## MG 20:2

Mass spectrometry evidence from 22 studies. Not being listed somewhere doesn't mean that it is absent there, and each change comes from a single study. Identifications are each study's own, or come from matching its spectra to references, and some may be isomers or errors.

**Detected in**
* blood plasma (Homo sapiens): 3 studies
* blood plasma (Mus musculus): 3 studies
* blood serum (Mus musculus): 3 studies
* liver (Mus musculus): 2 studies
* lung (Mus musculus): 2 studies
* right ventricle (Rattus norvegicus): 2 studies
* Huh7 cells (Homo sapiens): 1 study
* blood serum (Homo sapiens): 1 study
* liver (Homo sapiens): 1 study
* frontal cortex (Homo sapiens): 1 study
* kidney (Mus musculus): 1 study
* retina (Mus musculus): 1 study
* sciatic nerve (Mus musculus): 1 study
* epididymal adipose tissue (Mus musculus): 1 study
* cerebral cortex (Mus musculus): 1 study
* feces (Mus musculus): 1 study
* liver tumor (Mus musculus): 1 study
* blood plasma (Mus musculus with Plasmodium chabaudi): 1 study
* heart (Mus musculus): 1 study
* colon contents (Mus musculus): 1 study
* lung (Mus musculus with Mycobacterium tuberculosis): 1 study
* proximal small intestine contents (Mus musculus): 1 study
* mid small intestine contents (Mus musculus): 1 study
* distal small intestine contents (Mus musculus): 1 study

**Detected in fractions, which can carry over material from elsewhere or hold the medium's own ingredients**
* frontal cortex, extracellular vesicles (Homo sapiens): 1 study

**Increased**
* night (ZT17) vs day (ZT5) in db/m mice, in EDTA blood plasma of 10-month-old male db/m mice: 1.8× (n=3)
* Plasmodium chabaudi infection vs uninfected, in plasma of female NZO/HILtJ mice: 2× (n=10)
* ozone vs air, both on control water, in lung tissue of adult male C57BL/6J mice: 1.9× (n=8)
* ozone vs air, both on antibiotic water, in lung tissue of adult male C57BL/6J mice: 2.8× (n=7)
* 4 weeks after Mycobacterium tuberculosis infection vs uninfected, in lung of adult female BALB/c mice: 1.6× (n=6)
* SC144 vs vehicle, both in monocrotaline rats, in right ventricular free wall of adult male rats: 1.6× (n=10)

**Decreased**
* monocrotaline with vehicle vs control, in right ventricular free wall of adult male rats: 1.8× (n=10)